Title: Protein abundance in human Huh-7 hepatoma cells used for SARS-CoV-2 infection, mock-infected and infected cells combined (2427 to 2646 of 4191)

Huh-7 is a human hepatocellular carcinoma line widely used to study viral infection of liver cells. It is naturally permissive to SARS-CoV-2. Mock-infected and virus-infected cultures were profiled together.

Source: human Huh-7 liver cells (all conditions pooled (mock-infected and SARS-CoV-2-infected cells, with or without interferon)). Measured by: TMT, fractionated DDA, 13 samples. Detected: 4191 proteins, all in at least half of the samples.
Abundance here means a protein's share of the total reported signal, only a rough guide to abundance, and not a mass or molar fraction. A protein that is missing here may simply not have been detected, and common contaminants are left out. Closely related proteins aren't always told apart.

HGH1: 55 ppm; STX7: 55 ppm; CUL5: 55 ppm; COPS6: 55 ppm; SPCS3: 55 ppm; ABCF3: 55 ppm; PPP2R2A: 54 ppm; NCSTN: 54 ppm; POLD1: 54 ppm; RWDD1: 54 ppm; ALAD: 54 ppm; TRMT6: 54 ppm; AKAP1: 54 ppm; PSME2: 54 ppm; FAM98B: 54 ppm.
UBA6: 54 ppm; TPP1: 54 ppm; EXOSC4: 54 ppm; MRPL53: 54 ppm; DHX29: 53 ppm; SMAD3/SMAD9/SMAD2/…: 53 ppm; TSR2: 53 ppm; PAM16/CORO7: 53 ppm; CTPS2: 53 ppm; CFDP1: 53 ppm; MAPKAPK2: 53 ppm; OSBPL10: 53 ppm; LRBA: 53 ppm; KLC4: 53 ppm; SGPL1: 53 ppm.
PTCD1: 53 ppm; MGST3: 53 ppm; WDR11: 53 ppm; MRPL35: 53 ppm; RRP7A: 53 ppm; RBMS2: 53 ppm; CFL2: 53 ppm; UBA3: 53 ppm; DCTPP1: 53 ppm; PRC1: 52 ppm; RRAS2/RRAS: 52 ppm; 7a from Severe acute respiratory syndrome coronavirus 2: 52 ppm; PPP1CB: 52 ppm; EXOSC6: 52 ppm; TOLLIP: 52 ppm.
SPART: 52 ppm; RAD21: 52 ppm; TIMM8A: 52 ppm; UTP4: 52 ppm; POLA1: 52 ppm; PAPSS2: 52 ppm; MRPL23: 52 ppm; FBXO22: 52 ppm; PPP1R14B: 52 ppm; NEK9: 52 ppm; RPS27: 52 ppm; CD276: 52 ppm; WAPL: 52 ppm; EIF2B2: 52 ppm; DRAP1: 52 ppm.
HPGD: 51 ppm; MRI1: 51 ppm; OSTF1: 51 ppm; SLAIN2: 51 ppm; GTF3C4: 51 ppm; CC2D1A: 51 ppm; CD99: 51 ppm; FMO1: 51 ppm; SF3B5: 51 ppm; NPM3: 51 ppm; DDX31: 51 ppm; HEXA: 51 ppm; TMCO1: 51 ppm; DPF2: 51 ppm; TMED4: 51 ppm.
NDUFA8: 51 ppm; ZMYM3: 51 ppm; NIBAN2: 51 ppm; CBX8: 51 ppm; LSM4: 51 ppm; HM13: 51 ppm; COX7A2L: 51 ppm; SCAF11: 51 ppm; PAFAH1B2: 51 ppm; CIAO2B: 50 ppm; EXOC7: 50 ppm; STARD10: 50 ppm; SULT1A4/SULT1A3: 50 ppm; SPECC1: 50 ppm; CTSH: 50 ppm.
SPINK1: 50 ppm; NFKB1: 50 ppm; DNAJA3: 50 ppm; KIF3B: 50 ppm; NFU1: 50 ppm; ASCC3: 50 ppm; MMTAG2: 50 ppm; COASY: 50 ppm; UBLCP1: 50 ppm; MAP2K3: 50 ppm; AMPD2: 50 ppm; RIDA: 50 ppm; NUDCD3: 50 ppm; LARP4B: 50 ppm; PSMD5: 49 ppm.
CIT: 49 ppm; RCC1L: 49 ppm; NOSIP: 49 ppm; CHMP4A: 49 ppm; GEMIN8: 49 ppm; KIF2A: 49 ppm; GFUS: 49 ppm; CPSF3: 49 ppm; TMX2: 49 ppm; RHPN2/RHPN2P1: 49 ppm; MAPRE3: 49 ppm; DCXR: 49 ppm; NACAD: 49 ppm; ITGB5: 49 ppm; PRKAA1: 49 ppm.
SEPTIN10: 49 ppm; CTDP1: 48 ppm; GCHFR: 48 ppm; MTCH2: 48 ppm; NUP58: 48 ppm; WASHC3: 48 ppm; OPLAH: 48 ppm; RPP30: 48 ppm; B2M: 48 ppm; NUDT2: 48 ppm; ARMC6: 48 ppm; ISG20: 48 ppm; FHL3: 48 ppm; RFK: 48 ppm; C1D: 48 ppm.
CCDC134: 48 ppm; GNAI2: 48 ppm; MRPS16: 48 ppm; PAPOLA: 48 ppm; MRPL40: 48 ppm; C11orf68: 48 ppm; RRM2: 48 ppm; PTCD3: 48 ppm; KIFBP: 48 ppm; PTRH2: 47 ppm; DNAJC1: 47 ppm; CHMP2A: 47 ppm; RBM12B: 47 ppm; TUBB4A: 47 ppm; CEP131: 47 ppm.
TMED2: 47 ppm; COPS5: 47 ppm; IBA57: 47 ppm; LARP7: 47 ppm; SMCHD1: 47 ppm; JMJD6: 47 ppm; HMGCR: 47 ppm; SARG: 47 ppm; CASP3: 47 ppm; HIP1R: 46 ppm; DPM1: 46 ppm; UBE2O: 46 ppm; PRR15: 46 ppm; RSF1: 46 ppm; CPSF4: 46 ppm.
STIM1: 46 ppm; GEMIN5: 46 ppm; ZNF787: 46 ppm; EHD4: 46 ppm; THOC2: 46 ppm; MRPL41: 46 ppm; ARSL: 46 ppm; NDC1: 46 ppm; IMP4: 46 ppm; PLA2G12B: 46 ppm; OGA: 46 ppm; DRG2: 46 ppm; MRPL20: 46 ppm; USP8: 46 ppm; SMYD2: 46 ppm.
GPATCH4: 46 ppm; HK2: 46 ppm; ANK3: 45 ppm; SYNE1: 45 ppm; GOLGA4: 45 ppm; SFSWAP: 45 ppm; THOP1: 45 ppm; RBM24/RBM38: 45 ppm; NDUFB6: 45 ppm; POLR1D: 45 ppm; HMGN3: 45 ppm; YBX2: 45 ppm; CHMP1B: 45 ppm; PDS5B: 45 ppm; MRPL4: 45 ppm.
CMC1: 45 ppm; MSI2: 45 ppm; NAGK: 45 ppm; AURKB: 45 ppm; CCDC59: 45 ppm; NDUFB9: 45 ppm; NUMBL: 45 ppm; APIP: 44 ppm; LYRM4: 44 ppm; ADISSP: 44 ppm; CEP170: 44 ppm; NSDHL: 44 ppm; NDUFA6: 44 ppm; ZC3HC1: 44 ppm; KIF21A: 44 ppm.
EP300: 44 ppm; CSNK1D: 44 ppm; LYPLAL1: 44 ppm; GTPBP1: 44 ppm; HAGH: 44 ppm; BPHL: 44 ppm; CASC3: 44 ppm; PISD: 44 ppm; MAGT1: 44 ppm; DUS3L: 44 ppm.